PI O-18:1_20:3

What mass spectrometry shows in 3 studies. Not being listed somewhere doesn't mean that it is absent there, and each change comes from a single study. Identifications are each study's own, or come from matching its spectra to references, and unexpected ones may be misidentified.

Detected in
- A549 cells (Homo sapiens) | 1 study
- A549 cells (Homo sapiens with Rickettsia parkeri) | 1 study
- testis (Mus musculus) | 1 study
- bone marrow-derived macrophages (Mus musculus) | 1 study

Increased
- Fads2 knockout vs wild type — testis of 8-10 week old male C57BL/6J mice — 2.5× (n=3)